Dmel\CG3163 (LD24355p) in Drosophila melanogaster [Q9W1C8]

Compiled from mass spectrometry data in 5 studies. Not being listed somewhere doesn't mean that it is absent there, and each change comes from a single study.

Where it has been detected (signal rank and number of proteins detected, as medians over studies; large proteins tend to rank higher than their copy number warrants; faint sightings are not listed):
• head	#3000 of 5800 (2 studies, 2300 to 3600)
• prepupa	#3600 of 6900 (1 study)
• larva	#3400 of 5000 (1 study)

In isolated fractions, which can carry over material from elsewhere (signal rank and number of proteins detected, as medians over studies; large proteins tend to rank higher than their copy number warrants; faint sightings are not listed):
• embryo, nuclear matrix	#170 of 1300 (1 study)

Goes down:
• P. entomophila infection (16 h) vs uninfected, in dissected guts of adult female Drosophila melanogaster: 1.9x (n=5)